**Arabidopsis thaliana PPA5 (Soluble inorganic pyrophosphatase 5)**

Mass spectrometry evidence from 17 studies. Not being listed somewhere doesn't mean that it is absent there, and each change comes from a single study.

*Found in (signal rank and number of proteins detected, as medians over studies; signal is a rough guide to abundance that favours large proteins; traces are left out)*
- root | #1600 of 6600 (5 studies, 640 to 2600)
- cell suspension culture | #1500 of 4800 (1 study)
- mature pollen | #1400 of 3700 (1 study)
- shoot | #1800 of 5300 (2 studies, 1300 to 2300)
- seedling | #2000 of 5800 (4 studies, 980 to 3200)
- leaf | #1800 of 4000 (2 studies, 1800 to 1900)
- whole plant | #3700 of 8400 (2 studies, 1200 to 6300)

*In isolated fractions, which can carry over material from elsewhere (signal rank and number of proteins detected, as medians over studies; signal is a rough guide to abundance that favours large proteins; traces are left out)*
- cell suspension culture, soluble fraction | #1100 of 6000 (1 study)

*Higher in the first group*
- 150 mM NaCl for 2 days vs untreated, in Col-0, in seedlings of Arabidopsis thaliana Col-0: 3.3× (n=3)
- nitrogen starvation vs control with nitrogen, in Arabidopsis thaliana Col-0 plants: 14× (n=4)
- carbon starvation vs control with carbon, in atg5 knockout, in Arabidopsis thaliana plants: 2.2× (n=4)
- nitrogen starvation vs control with nitrogen, in atg7 knockout, in Arabidopsis thaliana plants: 8.5× (n=4)
- nitrogen starvation vs control with nitrogen, in atg8 nine-gene mutant, in Arabidopsis thaliana plants: 5.4× (n=4)

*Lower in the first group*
- 48 h phosphate resupply vs continued phosphate starvation, in shoots of Arabidopsis thaliana seedlings: 1.9× (n=4)

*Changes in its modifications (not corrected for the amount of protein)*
- S28 phosphorylation (O82597): phosphate vs phosphate-starved, in Arabidopsis thaliana suspension cell cultures: 4.5× higher (n=4)
- S28 phosphorylation (O82597): phosphate vs phosphite, in Arabidopsis thaliana suspension cell cultures: 6× higher (n=3)
- S29 phosphorylation (O82597): phosphate vs phosphate-starved, in Arabidopsis thaliana suspension cell cultures: 4.4× higher (n=4)
- S29 phosphorylation (O82597): phosphate vs phosphite, in Arabidopsis thaliana suspension cell cultures: 5.8× higher (n=3)